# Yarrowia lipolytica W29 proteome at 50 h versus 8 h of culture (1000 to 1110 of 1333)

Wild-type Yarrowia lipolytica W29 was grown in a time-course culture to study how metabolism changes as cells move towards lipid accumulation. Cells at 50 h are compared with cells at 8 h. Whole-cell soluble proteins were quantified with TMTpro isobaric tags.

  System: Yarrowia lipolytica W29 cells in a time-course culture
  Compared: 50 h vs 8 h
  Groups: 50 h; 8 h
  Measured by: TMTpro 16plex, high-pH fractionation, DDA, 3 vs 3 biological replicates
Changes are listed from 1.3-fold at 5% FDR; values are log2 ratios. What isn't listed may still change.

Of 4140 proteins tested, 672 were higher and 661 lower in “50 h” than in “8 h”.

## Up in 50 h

| Id | Protein name | Log2 fold change | Same direction in | q |
| --- | --- | --- | --- | --- |
| YALI_ATCC20460_E010330.1 | Note:Similar to YCF1 Metal resistance protein YCF1 (Saccharomyces cerevisiae (strain ATCC 204508 / S288c)) | +0.6 | 3/3 | 0.01 |
| SBH1 | Note:Similar to SBH1 Protein transport protein Sec61 subunit beta (Yarrowia lipolytica (strain CLIB 122 / E 150)) | +0.6 | 3/3 | 0.01 |
| YALI_ATCC20460_E013940.1 | Note:Similar to sec8 Probable exocyst complex component sec8 (Neurospora crassa (strain ATCC 24698 / 74-OR23-1A / CBS 708.71 / DSM 1257 / FGSC 987)) | +0.6 | 3/3 | 0.03 |
| YALI_ATCC20460_B000870.1 | Note:Similar to Got2 Aspartate aminotransferase, mitochondrial (Mus musculus) | +0.6 | 3/3 | 0.01 |
| YALI_ATCC20460_A003780.1 | Note:Similar to RIB4 6,7-dimethyl-8-ribityllumazine synthase (Saccharomyces cerevisiae (strain ATCC 204508 / S288c)) | +0.6 | 3/3 | 0.02 |
| YALI_ATCC20460_F004650.1 | Note:Similar to STE24 CAAX prenyl protease 1 (Saccharomyces cerevisiae (strain ATCC 204508 / S288c)) | +0.6 | 3/3 | 0.03 |
| YALI_ATCC20460_E008850.1 | Note:Similar to mug157 Meiotically up-regulated gene 157 protein (Schizosaccharomyces pombe (strain 972 / ATCC 24843)) | +0.6 | 3/3 | 0.01 |
| CWC21 | Note:Similar to CWC21 Pre-mRNA-splicing factor CWC21 (Yarrowia lipolytica (strain CLIB 122 / E 150)) | +0.5 | 3/3 | 0.02 |
| YALI_ATCC20460_B002280.1 | Note:Similar to UGO1 Mitochondrial fusion and transport protein UGO1 (Saccharomyces cerevisiae (strain ATCC 204508 / S288c)) | +0.5 | 3/3 | 0.02 |
| YALI_ATCC20460_C007820.1 | Note:Similar to YDL086W Putative carboxymethylenebutenolidase (Saccharomyces cerevisiae (strain ATCC 204508 / S288c)) | +0.5 | 3/3 | 0.01 |
| YALI_ATCC20460_F004360.1 | Note:Similar to xpo1 Exportin-1 (Schizosaccharomyces pombe (strain 972 / ATCC 24843)) | +0.5 | 3/3 | 0.02 |
| YALI_ATCC20460_F000790.1 | Note:Similar to SEL1L Protein sel-1 homolog 1 (Homo sapiens) | +0.5 | 3/3 | 0.04 |
| YALI_ATCC20460_E012830.1 | Note:Similar to MAM3 Protein MAM3 (Saccharomyces cerevisiae (strain ATCC 204508 / S288c)) | +0.5 | 3/3 | 0.02 |
| YALI_ATCC20460_B006010.1 | Note:Similar to TSA1B Peroxiredoxin TSA1-B (Candida albicans (strain SC5314 / ATCC MYA-2876)) | +0.5 | 3/3 | 0.009 |
| AIM24 | Note:Similar to AIM24 Altered inheritance of mitochondria protein 24, mitochondrial (Yarrowia lipolytica (strain CLIB 122 / E 150)) | +0.5 | 3/3 | 0.03 |
| YALI_ATCC20460_E009670.1 | Note:Similar to trx Thioredoxin (Neurospora crassa (strain ATCC 24698 / 74-OR23-1A / CBS 708.71 / DSM 1257 / FGSC 987)) | +0.5 | 3/3 | 0.02 |
| YALI_ATCC20460_F007540.1 | Note:Similar to GYP5 GTPase-activating protein GYP5 (Eremothecium gossypii (strain ATCC 10895 / CBS 109.51 / FGSC 9923 / NRRL Y-1056)) | +0.5 | 3/3 | 0.01 |
| YALI_ATCC20460_C002990.1 | Note:Similar to NVJ2 Nucleus-vacuole junction protein 2 (Saccharomyces cerevisiae (strain ATCC 204508 / S288c)) | +0.5 | 3/3 | 0.03 |
| YALI_ATCC20460_F009920.1 | Note:Similar to tum1 Probable 3-mercaptopyruvate sulfurtransferase (Schizosaccharomyces pombe (strain 972 / ATCC 24843)) | +0.5 | 3/3 | 0.02 |
| YALI_ATCC20460_B006290.1 | Note:Similar to CDC42 Cell division control protein 42 (Saccharomyces cerevisiae (strain ATCC 204508 / S288c)) | +0.5 | 3/3 | 0.01 |
| YALI_ATCC20460_F004010.1 | Note:Similar to dak2 Dihydroxyacetone kinase 2 (Schizosaccharomyces pombe (strain 972 / ATCC 24843)) | +0.5 | 3/3 | 0.01 |
| YALI_ATCC20460_D009670.1 |  | +0.5 | 3/3 | 0.02 |
| YALI_ATCC20460_B002040.1 | Note:Similar to Acot9 Acyl-coenzyme A thioesterase 9, mitochondrial (Mus musculus) | +0.5 | 3/3 | 0.04 |
| YALI_ATCC20460_A005140.1 | Note:Similar to CHC1 Clathrin heavy chain (Saccharomyces cerevisiae (strain ATCC 204508 / S288c)) | +0.5 | 3/3 | 0.02 |
| YALI_ATCC20460_B007380.1 | Note:Similar to sge1 Global transcription regulator sge1 (Verticillium dahliae (strain VdLs.17 / ATCC MYA-4575 / FGSC 10137)) | +0.5 | 3/3 | 0.02 |
| YALI_ATCC20460_F003590.1 | Note:Similar to hhp1 Casein kinase I homolog hhp1 (Schizosaccharomyces pombe (strain 972 / ATCC 24843)) | +0.5 | 3/3 | 0.03 |
| YALI_ATCC20460_F010800.1 | Note:Similar to rnhA Ribonuclease H (Clostridium botulinum (strain ATCC 19397 / Type A)) | +0.5 | 3/3 | 0.04 |
| YALI_ATCC20460_C005620.1 | Note:Similar to GGC1 Mitochondrial GTP/GDP carrier protein 1 (Saccharomyces cerevisiae (strain ATCC 204508 / S288c)) | +0.5 | 3/3 | 0.05 |
| SFH5 | Note:Similar to SFH5 Phosphatidylinositol transfer protein SFH5 (Yarrowia lipolytica (strain CLIB 122 / E 150)) | +0.5 | 3/3 | 0.01 |
| YALI_ATCC20460_E004830.1 | Note:Protein of unknown function | +0.5 | 3/3 | 0.03 |
| YALI_ATCC20460_C002380.1 | Note:Similar to ENB1 Siderophore iron transporter ENB1 (Saccharomyces cerevisiae (strain ATCC 204508 / S288c)) | +0.5 | 3/3 | 0.02 |
| YALI_ATCC20460_E008690.1 |  | +0.5 | 3/3 | 0.02 |
| YALI_ATCC20460_E012420.1 | Note:Protein of unknown function | +0.5 | 3/3 | 0.01 |
| YALI_ATCC20460_F012610.1 | Note:Similar to YIL108W Putative zinc metalloproteinase YIL108W (Saccharomyces cerevisiae (strain ATCC 204508 / S288c)) | +0.5 | 3/3 | 0.01 |
| YALI_ATCC20460_C004790.1 | Note:Similar to IPP1 Inorganic pyrophosphatase (Saccharomyces cerevisiae (strain ATCC 204508 / S288c)) | +0.5 | 3/3 | 0.01 |
| YALI_ATCC20460_F009340.1 | Note:Similar to Shq1 Protein SHQ1 homolog (Mus musculus) | +0.5 | 3/3 | 0.02 |
| YALI_ATCC20460_D007300.1 | Note:Similar to srp102 Signal recognition particle receptor subunit beta (Schizosaccharomyces pombe (strain 972 / ATCC 24843)) | +0.5 | 3/3 | 0.04 |
| YALI_ATCC20460_E011860.1 | Note:Protein of unknown function | +0.5 | 3/3 | 0.03 |
| YALI_ATCC20460_D003370.1 | Note:Similar to URC1 Putative GTP cyclohydrolase URC1 (Lachancea kluyveri) | +0.5 | 3/3 | 0.03 |
| YALI_ATCC20460_E008030.1 | Note:Protein of unknown function | +0.5 | 3/3 | 0.03 |
| YALI_ATCC20460_D006710.1 |  | +0.5 | 3/3 | 0.02 |
| YALI_ATCC20460_A002140.1 | Note:Similar to xanA Alpha-ketoglutarate-dependent xanthine dioxygenase xanA (Emericella nidulans) | +0.5 | 3/3 | 0.03 |
| PYC1 | Note:Similar to PYC Pyruvate carboxylase (Pichia angusta) | +0.5 | 3/3 | 0.008 |
| YALI_ATCC20460_D002050.1 | Note:Protein of unknown function | +0.5 | 3/3 | 0.04 |
| YALI_ATCC20460_D009930.1 | Note:Similar to VNX1 Low affinity vacuolar monovalent cation/H(+) antiporter (Saccharomyces cerevisiae (strain ATCC 204508 / S288c)) | +0.5 | 3/3 | 0.02 |
| rac1 | Note:Similar to RAC1 Ras-related C3 botulinum toxin substrate 1 (Bos taurus) | +0.5 | 3/3 | 0.03 |
| YALI_ATCC20460_E007150.1 | Note:Similar to Vps35 Vacuolar protein sorting-associated protein 35 (Mus musculus) | +0.5 | 3/3 | 0.02 |
| YALI_ATCC20460_F008190.1 | Note:Similar to HEM15 Ferrochelatase, mitochondrial (Saccharomyces cerevisiae (strain ATCC 204508 / S288c)) | +0.5 | 3/3 | 0.02 |
| YALI_ATCC20460_E009890.1 | Note:Similar to GLO1 Glyoxalase I (Saccharomyces cerevisiae (strain ATCC 204508 / S288c)) | +0.5 | 3/3 | 0.01 |
| YALI_ATCC20460_C000190.1 | Note:Similar to DNF1 Phospholipid-transporting ATPase DNF1 (Saccharomyces cerevisiae (strain ATCC 204508 / S288c)) | +0.5 | 3/3 | 0.03 |
| KU70 | Note:Similar to KU70 ATP-dependent DNA helicase II subunit 1 (Yarrowia lipolytica (strain CLIB 122 / E 150)) | +0.5 | 3/3 | 0.04 |
| YALI_ATCC20460_E001060.1 | Note:Similar to PRM15 Phosphoribomutase (Saccharomyces cerevisiae (strain ATCC 204508 / S288c)) | +0.5 | 3/3 | 0.02 |
| YALI_ATCC20460_E008880.1 | Note:Similar to SPBC1711.03 ER membrane protein complex subunit 3 (Schizosaccharomyces pombe (strain 972 / ATCC 24843)) | +0.5 | 3/3 | 0.04 |
| YALI_ATCC20460_D008010.1 | Note:Similar to CAND2 Cullin-associated NEDD8-dissociated protein 2 (Homo sapiens) | +0.5 | 3/3 | 0.02 |
| YALI_ATCC20460_D001860.1 | Note:Similar to tca-9 Succinate--CoA ligase | +0.5 | 3/3 | 0.02 |
| YALI_ATCC20460_E001430.1 | Note:Similar to alg3 Dol-P-Man:Man(5)GlcNAc(2)-PP-Dol alpha-1,3-mannosyltransferase (Schizosaccharomyces pombe (strain 972 / ATCC 24843)) | +0.5 | 3/3 | 0.02 |

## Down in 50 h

| Id | Name | Log2 fold change | Same direction in | q |
| --- | --- | --- | --- | --- |
| YALI_ATCC20460_F008480.1 | Note:Similar to SPAC4G8.07c tRNA (uracil(54)-C(5))-methyltransferase (Schizosaccharomyces pombe (strain 972 / ATCC 24843)) | -0.6 | 3/3 | 0.02 |
| YALI_ATCC20460_D008430.1 | Note:Similar to RPC17 DNA-directed RNA polymerase III subunit RPC9 (Saccharomyces cerevisiae (strain ATCC 204508 / S288c)) | -0.6 | 3/3 | 0.04 |
| YALI_ATCC20460_E009130.1 | Note:Similar to RPL5 Large ribosomal subunit protein uL18 (Candida albicans (strain SC5314 / ATCC MYA-2876)) | -0.6 | 3/3 | 0.01 |
| YALI_ATCC20460_E000520.1 | Note:Similar to MIS1 C-1-tetrahydrofolate synthase, mitochondrial (Saccharomyces cerevisiae (strain ATCC 204508 / S288c)) | -0.6 | 3/3 | 0.01 |
| YALI_ATCC20460_B006890.1 | Note:Similar to ubp14 Ubiquitin carboxyl-terminal hydrolase 14 (Schizosaccharomyces pombe (strain 972 / ATCC 24843)) | -0.5 | 3/3 | 0.01 |
| YALI_ATCC20460_D005560.1 | Note:Similar to GIR2 Protein GIR2 (Saccharomyces cerevisiae (strain ATCC 204508 / S288c)) | -0.5 | 3/3 | 0.04 |
| YALI_ATCC20460_D010800.1 | Note:Similar to RPB11 DNA-directed RNA polymerase II subunit RPB11 (Saccharomyces cerevisiae (strain ATCC 204508 / S288c)) | -0.5 | 3/3 | 0.02 |
| YALI_ATCC20460_E010590.1 | Note:Similar to FBA1 Fructose-bisphosphate aldolase 1 (Paracoccidioides lutzii (strain ATCC MYA-826 / Pb01)) | -0.5 | 3/3 | 0.008 |
| YALI_ATCC20460_F012680.1 | Note:Similar to mug14 Meiotically up-regulated gene 14 protein (Schizosaccharomyces pombe (strain 972 / ATCC 24843)) | -0.5 | 3/3 | 0.03 |
| YALI_ATCC20460_D004580.1 | Note:Protein of unknown function | -0.5 | 3/3 | 0.02 |
| CCP1 | Note:Similar to CCP1 Cytochrome c peroxidase, mitochondrial (Yarrowia lipolytica (strain CLIB 122 / E 150)) | -0.5 | 3/3 | 0.01 |
| YALI_ATCC20460_D003440.1 | Note:Similar to IMO32 Probable alcohol acetyltransferase (Saccharomyces cerevisiae (strain ATCC 204508 / S288c)) | -0.5 | 3/3 | 0.04 |
| YALI_ATCC20460_C001860.1 | Note:Similar to CDC11 Cell division control protein 11 (Saccharomyces cerevisiae (strain ATCC 204508 / S288c)) | -0.5 | 3/3 | 0.02 |
| YALI_ATCC20460_E008300.1 | Note:Protein of unknown function | -0.5 | 3/3 | 0.02 |
| YALI_ATCC20460_E001140.1 | Note:Similar to OXP1 5-oxoprolinase (Saccharomyces cerevisiae (strain ATCC 204508 / S288c)) | -0.5 | 3/3 | 0.01 |
| YALI_ATCC20460_E009320.1 | Note:Similar to OSH3 Oxysterol-binding protein homolog 3 (Saccharomyces cerevisiae (strain ATCC 204508 / S288c)) | -0.5 | 3/3 | 0.01 |
| YALI_ATCC20460_F009640.1 | Note:Similar to URA4 Dihydroorotase (Saccharomyces cerevisiae (strain ATCC 204508 / S288c)) | -0.5 | 3/3 | 0.01 |
| YALI_ATCC20460_F011520.1 | Note:Similar to LUC7 Protein LUC7 (Saccharomyces cerevisiae (strain ATCC 204508 / S288c)) | -0.5 | 3/3 | 0.03 |
| YALI_ATCC20460_B001510.1 | Note:Protein of unknown function | -0.5 | 3/3 | 0.01 |
| DUS3 | Note:Similar to DUS3 tRNA-dihydrouridine(47) synthase | -0.5 | 3/3 | 0.01 |
| YALI_ATCC20460_F003660.1 | Note:Similar to lsm2 U6 snRNA-associated Sm-like protein LSm2 (Schizosaccharomyces pombe (strain 972 / ATCC 24843)) | -0.5 | 3/3 | 0.02 |
| YALI_ATCC20460_B005620.1 | Note:Similar to PRE6 Proteasome subunit alpha type-4 (Saccharomyces cerevisiae (strain ATCC 204508 / S288c)) | -0.5 | 3/3 | 0.03 |
| YALI_ATCC20460_E013920.1 | Note:Similar to AIM7 Protein AIM7 (Saccharomyces cerevisiae (strain ATCC 204508 / S288c)) | -0.5 | 3/3 | 0.04 |
| YALI_ATCC20460_F010520.1 | Note:Similar to PRS3 Ribose-phosphate pyrophosphokinase 3 (Saccharomyces cerevisiae (strain ATCC 204508 / S288c)) | -0.5 | 3/3 | 0.02 |
| YALI_ATCC20460_E004420.1 | Note:Similar to YALI0E10571g Lipoyl synthase, mitochondrial (Yarrowia lipolytica (strain CLIB 122 / E 150)) | -0.5 | 3/3 | 0.02 |
| YALI_ATCC20460_C006000.1 | Note:Similar to PEX1 Peroxisomal ATPase PEX1 (Arthrobotrys oligospora (strain ATCC 24927 / CBS 115.81 / DSM 1491)) | -0.5 | 3/3 | 0.02 |
| YALI_ATCC20460_F001230.1 | Note:Similar to HSP60 Heat shock protein 60, mitochondrial (Candida albicans (strain SC5314 / ATCC MYA-2876)) | -0.5 | 3/3 | 0.02 |
| YALI_ATCC20460_F009010.2 | Note:Similar to SPBC16E9.10c Uncharacterized AAA domain-containing protein C16E9.10c (Schizosaccharomyces pombe (strain 972 / ATCC 24843)) | -0.5 | 3/3 | 0.02 |
| YALI_ATCC20460_C009380.1 | Note:Similar to HMO1 High mobility group protein 1 (Saccharomyces cerevisiae (strain ATCC 204508 / S288c)) | -0.5 | 3/3 | 0.04 |
| YALI_ATCC20460_D010480.1 | Note:Similar to Sugct Succinyl-CoA:glutarate CoA-transferase (Mus musculus) | -0.5 | 3/3 | 0.02 |
| YALI_ATCC20460_D002610.1 | Note:Similar to PRE7 Proteasome subunit beta type-6 (Saccharomyces cerevisiae (strain ATCC 204508 / S288c)) | -0.5 | 3/3 | 0.02 |
| DTD1 | Note:Similar to DTD1 D-aminoacyl-tRNA deacylase (Yarrowia lipolytica (strain CLIB 122 / E 150)) | -0.5 | 3/3 | 0.02 |
| HIS6 |  | -0.5 | 3/3 | 0.02 |
| NPL4 | Note:Similar to NPL4 Nuclear protein localization protein 4 (Yarrowia lipolytica (strain CLIB 122 / E 150)) | -0.5 | 3/3 | 0.01 |
| YALI_ATCC20460_A001750.1 | Note:Similar to ABZ1 Aminodeoxychorismate synthase (Saccharomyces cerevisiae (strain ATCC 204508 / S288c)) | -0.5 | 3/3 | 0.01 |
| YALI_ATCC20460_B002390.1 | Note:Protein of unknown function | -0.5 | 3/3 | 0.02 |
| YALI_ATCC20460_F009520.1 | Note:Similar to FCA1 Cytosine deaminase (Candida albicans (strain SC5314 / ATCC MYA-2876)) | -0.5 | 3/3 | 0.03 |
| GET3 | Note:Similar to GET3 ATPase GET3 (Yarrowia lipolytica (strain CLIB 122 / E 150)) | -0.5 | 3/3 | 0.02 |
| YALI_ATCC20460_E012370.1 | Note:Protein of unknown function | -0.5 | 3/3 | 0.03 |
| YALI_ATCC20460_B003570.1 | Note:Similar to adrm1-1 Proteasomal ubiquitin receptor ADRM1 homolog (Dictyostelium discoideum) | -0.5 | 3/3 | 0.02 |
| YALI_ATCC20460_B003920.2 | Note:Similar to RGA1 Rho-type GTPase-activating protein 1 (Saccharomyces cerevisiae (strain ATCC 204508 / S288c)) | -0.5 | 3/3 | 0.03 |
| MDV1 | Note:Similar to MDV1 Mitochondrial division protein 1 (Yarrowia lipolytica (strain CLIB 122 / E 150)) | -0.5 | 3/3 | 0.03 |
| YALI_ATCC20460_F006540.1 | Note:Similar to Uchl3 Ubiquitin carboxyl-terminal hydrolase isozyme L3 (Mus musculus) | -0.5 | 3/3 | 0.03 |
| YALI_ATCC20460_F004090.1 | Note:Similar to ups1 Uroporphyrinogen-III synthase (Schizosaccharomyces pombe (strain 972 / ATCC 24843)) | -0.5 | 3/3 | 0.03 |
| YALI_ATCC20460_E010490.1 | Note:Similar to mrc1 Mediator of replication checkpoint protein 1 (Schizosaccharomyces pombe (strain 972 / ATCC 24843)) | -0.5 | 3/3 | 0.05 |
| YALI_ATCC20460_F013000.1 | Note:Similar to mrt4 Ribosome assembly factor mrt4 (Neurospora crassa (strain ATCC 24698 / 74-OR23-1A / CBS 708.71 / DSM 1257 / FGSC 987)) | -0.5 | 3/3 | 0.05 |
| YALI_ATCC20460_E001180.1 | Note:Similar to Y14 RNA-binding protein Y14 (Arabidopsis thaliana) | -0.5 | 3/3 | 0.05 |
| YALI_ATCC20460_F009450.1 | Note:Protein of unknown function | -0.5 | 3/3 | 0.03 |
| YALI_ATCC20460_C008350.1 | Note:Similar to LSG1 Large subunit GTPase 1 (Saccharomyces cerevisiae (strain ATCC 204508 / S288c)) | -0.5 | 3/3 | 0.02 |
| YALI_ATCC20460_F003860.1 | Note:Similar to SPAC1687.19c Queuine tRNA-ribosyltransferase catalytic subunit (Schizosaccharomyces pombe (strain 972 / ATCC 24843)) | -0.5 | 3/3 | 0.03 |
| YALI_ATCC20460_E000360.1 | Note:Similar to benA56 Tubulin beta chain (Aspergillus oryzae (strain ATCC 42149 / RIB 40)) | -0.5 | 3/3 | 0.01 |
| YALI_ATCC20460_D003880.1 | Note:Similar to ACO1 Aconitate hydratase, mitochondrial (Saccharomyces cerevisiae (strain ATCC 204508 / S288c)) | -0.5 | 3/3 | 0.01 |
| YALI_ATCC20460_D001910.1 | Note:Similar to GAS5 1,3-beta-glucanosyltransferase GAS5 (Saccharomyces cerevisiae (strain ATCC 204508 / S288c)) | -0.5 | 3/3 | 0.03 |
| YALI_ATCC20460_E008240.1 | Note:Similar to MXR1 Peptide methionine sulfoxide reductase (Saccharomyces cerevisiae (strain ATCC 204508 / S288c)) | -0.5 | 3/3 | 0.02 |
| YALI_ATCC20460_C006020.1 | Note:Similar to MRN1 RNA-binding protein MRN1 (Saccharomyces cerevisiae (strain ATCC 204508 / S288c)) | -0.5 | 3/3 | 0.03 |